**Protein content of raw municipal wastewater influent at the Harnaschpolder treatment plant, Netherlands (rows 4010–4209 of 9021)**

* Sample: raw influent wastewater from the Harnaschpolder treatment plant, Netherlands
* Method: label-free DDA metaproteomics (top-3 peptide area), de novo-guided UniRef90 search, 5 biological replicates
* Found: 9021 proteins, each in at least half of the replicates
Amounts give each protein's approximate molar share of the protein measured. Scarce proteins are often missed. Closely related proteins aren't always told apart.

maltose/maltodextrin ABC transporter substrate-binding protein MalE (UniRef100_UPI0003D86BBC): 27 ppm; Actin (SNAT2548_LOCUS26212) from Symbiodinium natans: 27 ppm; Porin (A0A9D5XHN8): 27 ppm; Small ribosomal subunit protein uS4 (rpsD) from Trichococcus ilyis: 27 ppm; ATP-dependent RNA helicase (F1VTY5): 27 ppm; DEAD/DEAH box helicase (D3870_11400) from Noviherbaspirillum cavernae: 27 ppm; DEAD/DEAH box helicase (A0A924CM28): 27 ppm; Citrate synthase (prpC) from Craterilacuibacter sinensis: 27 ppm; Citrate synthase (A0A9E0JRG7): 27 ppm.
Pyridoxal 5'-phosphate synthase subunit PdxS (R6W126): 27 ppm; Antibody VRC43.03 Fab light chain (UniRef90_UPI0010671A3D): 27 ppm; Chaperonin GroEL (A0A2A4V348): 27 ppm; Phosphoenolpyruvate carboxykinase (ATP) (A0A8J6Y6F3): 27 ppm; methylglyoxal synthase (UniRef100_UPI00189E3898): 27 ppm; Methylglyoxal synthase (mgsA) from Phocaeicola vulgatus: 27 ppm; methylglyoxal synthase (UniRef100_UPI002599B113): 27 ppm; polyribonucleotide nucleotidyltransferase (UniRef90_UPI00047A3407): 27 ppm; Lipocalin-like domain-containing protein (F7D42_09650) from Segatella copri: 27 ppm.
Acetate kinase (ackA) from Aliarcobacter cryaerophilus: 27 ppm; ATP synthase subunit beta (A0A357JL28): 27 ppm; ATP synthase subunit beta (atpD) from Aureibaculum algae: 27 ppm; Membrane protein (RP29_14185) from Acidovorax temperans: 27 ppm; Small ribosomal subunit protein bS6 (rpsF) from Escherichia coli: 27 ppm; Elongation factor G (fusA) from Psychrobacter arcticus: 27 ppm; Phosphate acetyltransferase (A0A143Z8N9): 27 ppm; Acyl-CoA dehydrogenase (acdA) from Acinetobacter johnsonii: 27 ppm; DcaP family trimeric outer membrane transporter (UniRef90_UPI002FCCA32F): 27 ppm.
Phosphoenolpyruvate carboxykinase (ATP) (G2HWC7): 27 ppm; Grain softness protein (Gsp-1) from Triticum urartu: 27 ppm; TonB-dependent receptor (A0A374C1D9): 27 ppm; Chaperonin GroEL (A0A2E5PP13): 27 ppm; major outer membrane protein (UniRef100_UPI0021B43337): 27 ppm; major outer membrane protein (UniRef90_UPI0021B43337): 27 ppm; Long-chain fatty acid transporter (A0AA46KH59): 27 ppm; Small ribosomal subunit protein uS19 (rpsS) from Atopostipes suicloacalis: 27 ppm; Small ribosomal subunit protein uS19 (rpsS) from Granulicatella balaenopterae: 27 ppm.
Small ribosomal subunit protein uS19 (rpsS) from Jeotgalibaca dankookensis: 27 ppm; Small ribosomal subunit protein uS19 (rpsS) from Alloiococcus otitis: 27 ppm; Small ribosomal subunit protein uS19 (A0A421BHM5): 27 ppm; Small ribosomal subunit protein uS19 (rpsS) from Carnobacterium divergens: 27 ppm; Small ribosomal subunit protein uS19 (rpsS) from Alkalicoccus daliensis: 27 ppm; Small ribosomal subunit protein uS19 (rpsS) from Vescimonas fastidiosa: 27 ppm; Small ribosomal subunit protein uS3 (A0A940C557): 27 ppm; Cold-shock DNA-binding protein family (SAMN05216337_1020144) from Bradyrhizobium brasilense: 27 ppm; Branched chain amino acid ABC transporter substrate-binding protein (A0A315B4S0): 27 ppm.
Resistin (RETN) from Homo sapiens: 27 ppm; ADP-ribosylation factor (ZIOFF_074656) from Zingiber officinale: 27 ppm; ADP-ribosylation factor 2 (W5PN74): 27 ppm; ADP-ribosylation factor 2 (A0A8C2PK07) from Capra hircus: 27 ppm; ADP-ribosylation factor (ARF3) from Ovis aries: 27 ppm; ADP-ribosylation factor 3 (ARF3) from Homo sapiens: 27 ppm; ADP-ribosylation factor 2 (Salat_1643800) from Sesamum alatum: 27 ppm; ADP-ribosylation factor 1 (ARF1) from Capra hircus: 27 ppm; ADP-ribosylation factor (ZIOFF_064236) from Zingiber officinale: 27 ppm.
ADP-ribosylation factor (A0A8C2PMG0) from Capra hircus: 27 ppm; ADP-ribosylation factor (ZIOFF_060179) from Zingiber officinale: 27 ppm; ADP-ribosylation factor 1 (Sango_1018900) from Sesamum angolense: 27 ppm; ADP-ribosylation factor 2 (Salat_2214600) from Sesamum alatum: 27 ppm; ADP-ribosylation factor (ZIOFF_048711) from Zingiber officinale: 27 ppm; ADP-ribosylation factor (ZIOFF_026708) from Zingiber officinale: 27 ppm; ADP-ribosylation factor (GSBLH_T00004959001) from Blastocystis hominis: 27 ppm; ADP-ribosylation factor-like (UniRef90_UPI0012632BBD): 27 ppm; ADP-ribosylation factor 1 (ARF1) from Homo sapiens: 27 ppm.
ADP-ribosylation factor-like (UniRef90_UPI001263B904): 27 ppm; ADP-ribosylation factor (ZIOFF_067587) from Zingiber officinale: 27 ppm; ADP-ribosylation factor-like (UniRef90_UPI001263B2F4): 27 ppm; ADP-ribosylation factor (ZIOFF_069307) from Zingiber officinale: 27 ppm; ADP-ribosylation factor (ZIOFF_071684) from Zingiber officinale: 27 ppm; ADP-ribosylation factor (ZIOFF_027356) from Zingiber officinale: 27 ppm; ADP-ribosylation factor (ZIOFF_054391) from Zingiber officinale: 27 ppm; ADP-ribosylation factor (ZIOFF_073554) from Zingiber officinale: 27 ppm; ADP-L-glycero-D-manno-heptose-6-epimerase (waaD) from Aliarcobacter butzleri: 27 ppm.
ADP-L-glycero-D-manno-heptose-6-epimerase (waaD) from Arcobacter porcinus: 27 ppm; chaperonin GroEL (UniRef90_UPI00136D0172): 27 ppm; FAD/NAD(P)-binding oxidoreductase (UniRef100_UPI0021B669F3): 27 ppm; FAD/NAD(P)-binding oxidoreductase (RMQ68_01335) from Arcobacter sp. AZ-2023: 27 ppm; FAD/NAD(P)-binding oxidoreductase (QUR79_02190) from Arcobacter cryaerophilus: 27 ppm; TonB-dependent receptor (UniRef90_UPI0023EBE4A5): 27 ppm; Large ribosomal subunit protein bL9 (rplI) from Zobellella endophytica: 26 ppm; 50S ribosomal protein L9 (UniRef100_UPI0019237BEA): 26 ppm; Large ribosomal subunit protein uL2 (rplB) from Comamonas denitrificans: 26 ppm.
Phosphate acetyltransferase (pta) from Segatella copri: 26 ppm; major outer membrane protein (UniRef90_UPI00125F2140): 26 ppm; preprotein translocase subunit SecA (UniRef90_UPI00234FAC78): 26 ppm; Pyruvate phosphate dikinase (ppdK) from Ruminococcus bromii: 26 ppm; porin (UniRef90_UPI00071CA368): 26 ppm; Cytochrome c oxidase cbb3-type subunit II (SAMN02745977_01475) from Brachymonas denitrificans: 26 ppm; Gram-positive cocci surface proteins LPxTG domain-containing protein (EUS_07470) from [Eubacterium] siraeum: 26 ppm; cell surface protein (UniRef100_UPI00234DA22C): 26 ppm; Elongation factor Tu (tuf) from Wansuia hejianensis: 26 ppm.
Collagenase-like peptidase U32 family (ACBT_0606) from Aliarcobacter cibarius: 26 ppm; Peptidase (G2HYT7): 26 ppm; Aspartate/glutamate/uridylate kinase domain-containing protein (AS859_02930) from Aliarcobacter cryaerophilus: 26 ppm; Glycerol kinase (glpK) from Cloacibacterium normanense: 26 ppm; Pyruvate:ferredoxin oxidoreductase (porA) from Blautia wexlerae: 26 ppm; hypothetical protein (UniRef90_UPI0025F5E078): 26 ppm; Outer membrane protein (A0A495KPC7): 26 ppm; Outer membrane insertion C-signal (LG45_12140) from Flavobacterium aquatile: 26 ppm; Porin family protein (RN605_01100) from Flavobacterium capsici: 26 ppm.
Outer membrane protein beta-barrel domain-containing protein (A0A0D6TJP6): 26 ppm; hypothetical protein (UniRef90_UPI001030043F): 26 ppm; Glutamate dehydrogenase (E5167_02455) from Pontimicrobium aquaticum: 26 ppm; Rubrerythrin (A0A1I7I3J6): 26 ppm; Elongation factor Tu (tuf) from Muricaecibacterium torontonense: 26 ppm; Cupin type-1 domain-containing protein (LOC100146095) from Triticum aestivum: 26 ppm; Aldehyde-alcohol dehydrogenase (A0A1C6AIH1): 26 ppm; Elongation factor P (efp) from Comamonas terrigena: 26 ppm; Large ribosomal subunit protein uL1 (rplA) from Polaromonas sp.: 26 ppm.
Flagellin (DWY38_06395) from Agathobacter rectalis: 26 ppm; elongation factor Tu (UniRef90_UPI0006DC54EA): 26 ppm; Probable transaldolase (fsa) from Flavobacterium piscinae: 26 ppm; Malate synthase G (A0A0E2GLV8): 26 ppm; anaerobic carbon-monoxide dehydrogenase catalytic subunit (UniRef90_UPI002597678C): 26 ppm; Glycine cleavage system H protein (gcvH) from Melaminivora suipulveris: 26 ppm; maltose/maltodextrin ABC transporter substrate-binding protein MalE (UniRef100_UPI0018F25F9B): 26 ppm; Glucose-6-phosphate isomerase (A0A8D0LQI9): 26 ppm; rRNA N-glycosylase (trig7) from Triticum aestivum: 26 ppm.
molecular chaperone DnaK (UniRef90_UPI0021A4D28E): 26 ppm; Phosphate acetyltransferase (A0A415FM30): 26 ppm; Probable phosphoketolase (A0A1Y4FE88): 26 ppm; 50S ribosomal protein L13 (UniRef100_UPI00047954EC): 26 ppm; Superoxide dismutase (A0A9E0K2Z8): 26 ppm; DUF2382 domain-containing protein (ES754_08435) from Psychrobacter frigidicola: 26 ppm; Carbohydrate ABC transporter substrate-binding protein (EUBREC_1074) from Agathobacter rectalis: 26 ppm; Cell surface protein (HMPREF1534_03679) from Phocaeicola massiliensis: 26 ppm; Glutelin type-A 1 (GLUA1) from Oryza sativa: 26 ppm.
Fructose-bisphosphate aldolase (ALDOA) from Gallus gallus: 26 ppm; IF rod domain-containing protein (A0A8D0LU18): 26 ppm; Large ribosomal subunit protein bL19 (rplS) from Candidatus Bacteroides pullicola: 26 ppm; Glutamate dehydrogenase (gdh) from Hoylesella buccalis: 26 ppm; aconitate hydratase (acnD) from Zeimonas arvi: 26 ppm; Respiratory nitrate reductase beta subunit (SAMN05216551_11247) from Chitinasiproducens palmae: 26 ppm; Alpha-amylase inhibitor 1 (LLP) from Phaseolus vulgaris: 26 ppm; immunoglobulin lambda-1 light chain-like isoform X12 (UniRef90_UPI00129D2307): 26 ppm; immunoglobulin lambda-1 light chain-like isoform X8 (UniRef90_UPI00129E6A46): 26 ppm.
Large ribosomal subunit protein uL4 (rplD) from Verminephrobacter eiseniae: 26 ppm; UDP-glucose 4-epimerase (galE) from Prevotella dentalis: 26 ppm; Sn-glycerol-3-phosphate ABC transporter ATP-binding protein UgpC (ugpC) from Ruminococcus difficilis: 26 ppm; 4-hydroxy-3-methylbut-2-enyl diphosphate reductase (ispH) from Veillonella parvula: 26 ppm; 4-hydroxy-3-methylbut-2-enyl diphosphate reductase (UniRef90_UPI001DA43804): 26 ppm; S1 RNA-binding domain-containing protein (UniRef90_UPI002592B616): 26 ppm; 11-S seed storage protein plant (HannXRQ_Chr10g0288971) from Helianthus annuus: 26 ppm; 11-S seed storage protein plant (HannXRQ_Chr10g0301931) from Helianthus annuus: 26 ppm; Fructose-bisphosphate aldolase (HMPREF1171_04343) from Aeromonas dhakensis: 25 ppm.
Nitrate reductase subunit alpha (C6570_00025) from Ottowia oryzae: 25 ppm; Acetolactate synthase (alsS) from Aliarcobacter thereius: 25 ppm; Large ribosomal subunit protein bL21 (rplU) from Agathobacter rectalis: 25 ppm; Aspartate carbamoyltransferase (A0A9D8MJZ7): 25 ppm; Aspartate carbamoyltransferase (pyrB) from Prevotella dentalis: 25 ppm; Aspartate carbamoyltransferase (A0A939V9T9): 25 ppm; aspartate carbamoyltransferase (UniRef90_UPI001CB5CEEB): 25 ppm; Aspartate carbamoyltransferase (pyrB) from Segatella hominis: 25 ppm; Alkyl hydroperoxide reductase C (ahpC) from Pseudomonas aeruginosa: 25 ppm.
Flagellin (RJG54_00925) from Arcobacter sp. AZ-2023: 25 ppm; Cysteine synthase (cysK) from Roseburia zhanii: 25 ppm; Cysteine synthase (A0A927T7W5): 25 ppm; FimB/Mfa2 family fimbrial subunit (A0A374T8G4): 25 ppm; Cytochrome C (B0174_09185) from Arcobacter caeni: 25 ppm; Elongation factor G (fusA_2) from Comamonas testosteroni: 25 ppm; 6 7-dimethyl-8-ribityllumazine synthase (A0A5J6Q7D9): 25 ppm; Small ribosomal subunit protein uS5 (rpsE) from Parabacteroides distasonis: 25 ppm; ABC transporter substrate-binding protein (UniRef90_UPI0025F8940C): 25 ppm.
Phospho-2-dehydro-3-deoxyheptonate aldolase (P608_02305) from Comamonas thiooxydans: 25 ppm; 3-deoxy-7-phosphoheptulonate synthase (UniRef90_UPI000A2E3BB3): 25 ppm; Phospho-2-dehydro-3-deoxyheptonate aldolase (DFR45_102199) from Extensimonas vulgaris: 25 ppm; Phospho-2-dehydro-3-deoxyheptonate aldolase (aroF) from Serpentinimonas maccroryi: 25 ppm; 3-deoxy-7-phosphoheptulonate synthase (UniRef90_UPI000B40A042): 25 ppm; 3-deoxy-7-phosphoheptulonate synthase (UniRef90_UPI00265EF2F6): 25 ppm; Phospho-2-dehydro-3-deoxyheptonate aldolase (A0A847VIA7): 25 ppm; 3-deoxy-7-phosphoheptulonate synthase (UniRef90_UPI00082AD309): 25 ppm; 3-deoxy-7-phosphoheptulonate synthase (UniRef90_UPI001FEC6867): 25 ppm.
Phospho-2-dehydro-3-deoxyheptonate aldolase (A0A1H4JBA3): 25 ppm; Phospho-2-dehydro-3-deoxyheptonate aldolase (A0A9X3JX80): 25 ppm; Phospho-2-dehydro-3-deoxyheptonate aldolase (Pden_4791) from Paracoccus denitrificans: 25 ppm; 3-deoxy-7-phosphoheptulonate synthase (UniRef90_UPI0018EEE26C): 25 ppm; 3-deoxy-7-phosphoheptulonate synthase (UniRef90_UPI000369BE17): 25 ppm; Phospho-2-dehydro-3-deoxyheptonate aldolase (GCM10017635_19830) from Paracoccus kondratievae: 25 ppm; Phospho-2-dehydro-3-deoxyheptonate aldolase (A0A961K4G1): 25 ppm; 3-deoxy-7-phosphoheptulonate synthase (UniRef90_UPI00240DCC83): 25 ppm; Phospho-2-dehydro-3-deoxyheptonate aldolase (aroG) from Pseudogemmobacter humi: 25 ppm.
Phospho-2-dehydro-3-deoxyheptonate aldolase (E9531_06660) from Lampropedia puyangensis: 25 ppm; 3-deoxy-7-phosphoheptulonate synthase (UniRef90_UPI000C801BE2): 25 ppm; 3-deoxy-7-phosphoheptulonate synthase (UniRef90_UPI0025405E25): 25 ppm; Phospho-2-dehydro-3-deoxyheptonate aldolase (E1832_03770) from Antarcticimicrobium luteum: 25 ppm; Phospho-2-dehydro-3-deoxyheptonate aldolase (A0A3N7GG58): 25 ppm; 3-deoxy-7-phosphoheptulonate synthase (UniRef90_UPI00124C7CA4): 25 ppm; Phospho-2-dehydro-3-deoxyheptonate aldolase (SAMN05428957_102357) from Oryzisolibacter propanilivorax: 25 ppm; Phospho-2-dehydro-3-deoxyheptonate aldolase (SAMN05421774_11715) from Gemmobacter megaterium: 25 ppm; Phospho-2-dehydro-3-deoxyheptonate aldolase (IQ24_02094) from Paracoccus sulfuroxidans: 25 ppm.
3-deoxy-7-phosphoheptulonate synthase (UniRef90_UPI001D013473): 25 ppm; Phosphoribosylformylglycinamidine synthase (purL) from Segatella copri: 25 ppm; DNA-directed RNA polymerase subunit beta (A0A7X6YLV0): 25 ppm; 3-hydroxyacyl-CoA dehydrogenase NAD-binding domain-containing protein (UniRef90_UPI002F95B862): 25 ppm; major outer membrane protein (UniRef100_UPI0021B5623E): 25 ppm; major outer membrane protein (UniRef90_UPI0021B5623E): 25 ppm; IG c564_light_IGLV1-47_IGLJ1 (A0A5C2GKC1) from Homo sapiens: 25 ppm; phosphopyruvate hydratase (UniRef90_UPI001C0EAD4B): 25 ppm; Cupin type-1 domain-containing protein (PHAVU_007G192800g) from Phaseolus vulgaris: 25 ppm.
OmpA family protein (F7D20_11025) from Segatella copri: 25 ppm; inositol-3-phosphate synthase (A0A940A142): 25 ppm.